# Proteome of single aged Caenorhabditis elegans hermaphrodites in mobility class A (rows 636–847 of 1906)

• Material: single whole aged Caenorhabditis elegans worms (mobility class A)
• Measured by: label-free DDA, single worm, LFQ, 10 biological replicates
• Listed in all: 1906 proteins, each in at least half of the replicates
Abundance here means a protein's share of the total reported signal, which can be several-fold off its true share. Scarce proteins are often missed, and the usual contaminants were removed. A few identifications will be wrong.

• pyc-1 Pyruvate carboxylase 1 — 0.023%
• rpl-37.2 Large ribosomal subunit protein eL37 — 0.023%
• pccb-1 Propionyl Coenzyme A Carboxylase Beta subunit — 0.023%
• asg-1 Probable ATP synthase subunit g 1, mitochondrial — 0.023%
• mars-1 Methionine--tRNA ligase, cytoplasmic — 0.023%
• erfa-3 Tr-type G domain-containing protein — 0.023%
• isp-1 Cytochrome b-c1 complex subunit Rieske, mitochondrial — 0.023%
• CELE_T27E9.2 Cytochrome b-c1 complex subunit 6 — 0.023%
• nars-1 Asparagine--tRNA ligase, cytoplasmic — 0.023%
• tpp-2 Tripeptidyl-peptidase 2 — 0.023%
• sams-3 Probable S-adenosylmethionine synthase 3 — 0.022%
• eif-1 SUI1 domain-containing protein — 0.022%, detected in 9 of 10
• CELE_F42A10.5 Protein CDV3 homolog — 0.022%
• pygl-1 Alpha-1,4 glucan phosphorylase — 0.022%
• C32F10.8 Alanine transaminase — 0.022%
• rad-23 UV excision repair protein RAD23 — 0.022%
• nsph-4.2 Nematode Specific Peptide family — 0.022%
• lmp-1 LAMP family protein lmp-1 — 0.022%
• tars-1 Threonine--tRNA ligase, cytoplasmic — 0.022%
• CELE_Y71F9AL.9 CUE domain-containing protein — 0.022%
• endu-1 Endoribonuclease endu-1 — 0.022%
• sdhb-1 Succinate dehydrogenase [ubiquinone] iron-sulfur subunit, mitochondrial — 0.022%
• sucl-2 Succinate--CoA ligase — 0.022%
• pbs-5 Proteasome subunit pbs-5 — 0.022%
• enpl-1 Endoplasmin homolog — 0.022%
• ZK686.3 Probable dolichyl-diphosphooligosaccharide--protein glycosyltransferase subunit 3 — 0.022%
• ctl-1 Catalase-2 — 0.022%
• exc-15 Aldo_ket_red domain-containing protein — 0.022%
• ttr-30 TransThyretin-Related family domain — 0.022%, detected in 9 of 10
• ddx-17 RNA helicase — 0.022%
• ard-1 Alcohol/Ribitol Dehydrogenase family — 0.022%
• CELE_F55G11.4 CUB_2 domain-containing protein — 0.022%
• cth-2 Putative cystathionine gamma-lyase 2 — 0.022%
• alx-1 Apoptosis-linked gene 2-interacting protein X 1 — 0.022%
• rpl-39 Large ribosomal subunit protein eL39 — 0.022%, detected in 9 of 10
• myo-2 Myosin-2 — 0.021%
• CELE_Y69E1A.5 Phosphatidylethanolamine-binding protein — 0.021%
• sdha-1 Succinate dehydrogenase [ubiquinone] flavoprotein subunit, mitochondrial — 0.021%
• gmps-1 Probable GMP synthase [glutamine-hydrolyzing] — 0.021%
• CELE_T21H3.1 Lipase_3 domain-containing protein — 0.021%
• CELE_ZK1058.9 Uncharacterized protein — 0.021%
• ifa-4 Intermediate filament protein ifa-4 — 0.021%
• ostb-1 Dolichyl-diphosphooligosaccharide--protein glycosyltransferase 48 kDa subunit — 0.021%
• CELE_ZK858.6 Transmembrane 9 superfamily member — 0.021%
• rpn-8 MPN domain-containing protein — 0.021%
• gfi-1 GEI-4 (Four) Interacting protein — 0.021%
• CELE_T05E12.3 BTB domain-containing protein — 0.021%
• nid-1 NIDogen (Basement membrane protein) — 0.021%
• swm-1 Serine protease inhibitor swm-1 — 0.021%
• cri-3 Conserved regulator of innate immunity protein 3 — 0.021%
• timp-1 NTR domain-containing protein — 0.021%
• ears-1 Glutamate--tRNA ligase — 0.021%
• dpy-11 Thioredoxin domain-containing protein — 0.021%
• lam-1 LAMinin related. See also lmb — 0.021%
• maph-1.1 Microtubule-associated protein homolog maph-1.1 — 0.021%
• grd-14 GRounDhog (Hedgehog-like family) — 0.021%
• pbs-2 Proteasome subunit beta — 0.02%
• eif-3.j Eukaryotic translation initiation factor 3 30 kDa subunit — 0.02%
• rpn-12 26S proteasome non-ATPase regulatory subunit 8 — 0.02%
• prg-1 Piwi-like protein — 0.02%
• CELE_T08G11.1 Vacuolar protein sorting-associated protein 13 — 0.02%
• dao-5 Nucleolar protein dao-5 — 0.02%
• cct-4 T-complex protein 1 subunit delta — 0.02%
• hrpr-1 Heterogeneous nuclear RibonucleoProtein (HnRNP) R homolog — 0.02%
• let-721 Electron transfer flavoprotein-ubiquinone oxidoreductase, mitochondrial — 0.02%
• T25B9.9 6-phosphogluconate dehydrogenase, decarboxylating — 0.02%
• CELE_Y43F4B.5 Phosphoglucomutase-2 — 0.02%
• atn-1 Alpha-actinin, sarcomeric — 0.02%
• tin-13 Mitochondrial import inner membrane translocase subunit tim-13 — 0.02%
• pas-2 Proteasome subunit alpha type-2 — 0.02%
• rpt-1 26S proteasome regulatory subunit 7 — 0.02%
• F32A5.4 Uncharacterized protein F32A5.4 — 0.02%, detected in 9 of 10
• wars-1 Tryptophanyl-tRNA synthetase — 0.02%
• pod-1 Coronin-7 — 0.02%
• dss-1 Probable 26S proteasome complex subunit dss-1 — 0.02%
• rpt-2 Probable 26S proteasome regulatory subunit 4 — 0.02%
• CELE_K11D12.7 BPTI/Kunitz inhibitor domain-containing protein — 0.02%
• pbs-3 Proteasome subunit beta type-3 — 0.02%
• ubh-4 Ubiquitin carboxyl-terminal hydrolase ubh-4 — 0.02%
• pbs-7 Proteasome subunit beta — 0.019%
• cif-1 COP9/Signalosome and eIF3 complex-shared subunit 1 — 0.019%
• iars-1 Isoleucine--tRNA ligase, cytoplasmic — 0.019%
• cct-5 T-complex protein 1 subunit epsilon — 0.019%
• sgt-1 Small Glutamine-rich Tetratrico repeat protein — 0.019%
• pas-3 Proteasome subunit alpha type-4 — 0.019%
• kin-19 Casein kinase I isoform alpha — 0.019%
• pbs-4 Proteasome subunit beta type-2 — 0.019%
• aars-2 Alanine--tRNA ligase, cytoplasmic — 0.019%
• rpt-4 Probable 26S proteasome regulatory subunit 10B — 0.019%
• spcs-3 Signal peptidase complex subunit 3 — 0.019%
• lec-3 32 kDa beta-galactoside-binding lectin lec-3 — 0.019%
• paa-1 Probable serine/threonine-protein phosphatase PP2A regulatory subunit — 0.019%
• unc-89 Muscle M-line assembly protein unc-89 — 0.019%
• C01B10.3 Endonuclease/exonuclease/phosphatase family protein — 0.019%
• erl-1 Erlin — 0.019%
• cct-1 T-complex protein 1 subunit alpha — 0.019%
• ndua-5 Probable NADH dehydrogenase [ubiquinone] 1 alpha subcomplex subunit 5 — 0.019%
• hsp-17 SHSP domain-containing protein — 0.019%
• nola-3 Putative H/ACA ribonucleoprotein complex subunit 3 — 0.019%
• cyp-14a5 CYtochrome P450 family — 0.019%, detected in 9 of 10
• CELE_F33D11.10 RNA helicase — 0.019%
• aagr-3 DUF5110 domain-containing protein — 0.019%
• adh-5 Alcohol dehydrogenase class-3 — 0.019%
• vab-10 GAR domain-containing protein — 0.019%
• lys-1 Lysozyme-like protein 1 — 0.019%
• skr-1 Skp1-related protein — 0.019%
• ufm-1 Ubiquitin-fold modifier 1 — 0.019%
• eif-2A Eukaryotic translation initiation factor 2A — 0.019%
• wago-1 Argonaute protein wago-1 — 0.019%
• rpn-3 26S proteasome non-ATPase regulatory subunit 3 — 0.018%
• CELE_F23C8.5 Electron transfer flavoprotein subunit beta — 0.018%
• spon-1 F-spondin — 0.018%
• baf-1 Barrier-to-autointegration factor 1 — 0.018%
• acdh-12 Acyl CoA DeHydrogenase — 0.018%
• sti-1 Stress-induced-phosphoprotein 1 — 0.018%
• ttx-7 Inositol monophosphatase ttx-7 — 0.018%
• mlc-4 Myosin regulatory light chain — 0.018%
• tufm-1 Elongation factor Tu, mitochondrial — 0.018%
• CELE_Y69H2.3 Follistatin-like domain-containing protein — 0.018%
• rpn-6.1 Probable 26S proteasome regulatory subunit rpn-6.1 — 0.018%
• mca-3 Calcium-transporting ATPase — 0.018%
• uev-1 Ubiquitin-conjugating enzyme E2 variant 1 — 0.018%
• maoc-1 MAO-C-like dehydratase domain — 0.018%
• CELE_Y47G6A.15 DUF148 domain-containing protein — 0.018%, detected in 9 of 10
• sqd-1 Homologous to Drosophila SQD (Squid) protein — 0.018%
• CELE_ZK970.7 DUF148 domain-containing protein — 0.018%
• mpst-1 Putative thiosulfate sulfurtransferase mpst-1 — 0.018%
• ubxn-6 UBX domain-containing protein 6 — 0.018%
• snr-6 Probable small nuclear ribonucleoprotein E — 0.018%
• ugt-26 UDP-glucuronosyltransferase — 0.018%
• abce-1 ABC transporter, class E — 0.018%
• cdc-48.1 Transitional endoplasmic reticulum ATPase homolog 1 — 0.018%
• npp-12 Nuclear Pore complex Protein — 0.018%
• pgp-6 p-GlycoProtein related — 0.018%
• ran-3 Regulator of chromosome condensation — 0.018%
• ndua-12 Probable NADH dehydrogenase [ubiquinone] 1 alpha subcomplex subunit 12 — 0.018%
• mek-5 KH domain-containing protein — 0.018%
• mbf-1 HTH cro/C1-type domain-containing protein — 0.018%
• CELE_ZK1320.9 Acetyl-CoA deacylase — 0.018%
• CELE_Y55F3AM.13 FH2 domain-containing protein — 0.017%
• dhc-1 Dynein heavy chain, cytoplasmic — 0.017%
• spc-1 SPeCtrin — 0.017%
• mlc-5 Myosin-2 essential light chain — 0.017%
• nifk-1 RRM domain-containing protein — 0.017%
• txdc-17 Thioredoxin domain-containing protein 17 — 0.017%
• let-92 Serine/threonine-protein phosphatase 2A catalytic subunit — 0.017%
• tfg-1 Protein tfg-1 — 0.017%, detected in 9 of 10
• nuo-5 NADH-ubiquinone oxidoreductase 75 kDa subunit, mitochondrial — 0.017%
• ldh-1 L-lactate dehydrogenase — 0.017%
• C36A4.4 Probable UDP-N-acetylglucosamine pyrophosphorylase — 0.017%
• ife-3 Eukaryotic translation initiation factor 4E-3 — 0.017%, detected in 9 of 10
• CELE_K02F3.9 DUF148 domain-containing protein — 0.017%
• CELE_F44E7.4 Insulin-degrading enzyme — 0.017%
• K11H12.1 Putative bolA-like protein K11H12.1 — 0.017%, detected in 5 of 10
• hrpa-1 Heterogeneous nuclear ribonucleoprotein A1 — 0.017%
• B0403.3 Uncharacterized protein B0403.3 — 0.017%
• unc-70 Spectrin beta chain — 0.017%
• C46C2.5 DUF19 domain-containing protein — 0.017%
• hcf-1 Host cell factor homolog hcf-1 — 0.017%
• CELE_R53.5 Peroxiredoxin-like 2 activated in M-CSF stimulated monocytes — 0.017%
• txl-1 ThioredoXin-Like — 0.017%, detected in 9 of 10
• eif-3.B Eukaryotic translation initiation factor 3 subunit B — 0.017%
• clik-3 CaLponIn-liKe proteins — 0.017%
• rpt-5 26S protease regulatory subunit 6A — 0.017%
• F26E4.3 Uncharacterized peptidase C1-like protein F26E4.3 — 0.017%, detected in 9 of 10
• ogdh-1 2-oxoglutarate dehydrogenase, mitochondrial — 0.017%
• CELE_Y39G8B.1 Aldo_ket_red domain-containing protein — 0.017%
• map-2 Methionine aminopeptidase 2 — 0.017%
• anp-1 Aminopeptidase — 0.017%
• CELE_T02G5.7 Acetyl-CoA C-acetyltransferase — 0.017%
• CELE_Y48G10A.1 S-formylglutathione hydrolase — 0.017%
• eif-2alpha Eukaryotic translation initiation factor 2 subunit 1 — 0.017%
• ima-3 Importin subunit alpha-3 — 0.017%
• vbh-1 RNA helicase — 0.017%
• Y48A6B.3 Putative H/ACA ribonucleoprotein complex subunit 2-like protein — 0.017%, detected in 9 of 10
• dkc-1 Putative H/ACA ribonucleoprotein complex subunit 4 — 0.017%
• CELE_Y53C12B.1 WD_REPEATS_REGION domain-containing protein — 0.016%
• sec-11 Signal peptidase complex catalytic subunit SEC11 — 0.016%, detected in 9 of 10
• eif-3.H Eukaryotic translation initiation factor 3 subunit H — 0.016%
• rpn-13 Proteasomal ubiquitin receptor ADRM1 homolog — 0.016%
• art-1 Probable very-long-chain enoyl-CoA reductase art-1 — 0.016%
• spcs-2 Signal peptidase complex subunit 2 — 0.016%
• irg-7 Protein irg-7 — 0.016%
• mce-1 Mitochondrial methylmalonyl-CoA epimerase — 0.016%
• gyg-1 Glycogenin-1 — 0.016%
• qars-1 Probable glutamine--tRNA ligase — 0.016%
• pqn-59 Prion-like (glutamine/asparagine-rich) domain bearing protein pqn-59 — 0.016%
• gars-1 Glycine--tRNA ligase — 0.016%
• unc-108 Ras-related protein Rab-2 — 0.016%
• rpn-11 26S proteasome non-ATPase regulatory subunit 14 — 0.016%
• CELE_T25C12.3 C-type LECtin — 0.016%
• rab-10 Ras-related protein Rab-10 — 0.016%
• CELE_F56A8.3 Disease resistance R13L4/SHOC-2-like LRR domain-containing protein — 0.016%
• CELE_F47G3.4 TIL domain-containing protein — 0.016%
• dhs-25 DeHydrogenases, Short chain — 0.016%
• ugt-31 Glucuronosyltransferase — 0.016%
• CELE_R05F9.6 Phosphoglucomutase (alpha-D-glucose-1,6-bisphosphate-dependent) — 0.016%
• C02D5.4 Glutathione S-transferase omega — 0.016%
• did-2 Doa4-Independent Degradation, homologous to yeast Did2 — 0.016%
• msra-1 Peptide-methionine (S)-S-oxide reductase — 0.016%
• laf-1 ATP-dependent RNA helicase laf-1 — 0.016%
• rpn-7 26S proteasome non-ATPase regulatory subunit 6 — 0.016%
• rsp-1 Probable splicing factor, arginine/serine-rich 1 — 0.016%
• CELE_T24H7.9 GyrI-like domain-containing protein — 0.016%
• cdc-42 Cell division control protein 42 homolog — 0.016%, detected in 9 of 10
• F13E6.1 Uncharacterized protein F13E6.1 — 0.016%
• dod-23 Downstream Of DAF-16 (Regulated by DAF-16) — 0.016%
• prp-19 Pre-mRNA-processing factor 19 — 0.016%
• aprt-1 Adenine phosphoribosyltransferase — 0.016%
• C18B2.5 G domain-containing protein — 0.016%
• CELE_K12C11.1 AMP_N domain-containing protein — 0.016%
• nspg-10 Nematode Specific Peptide family — 0.016%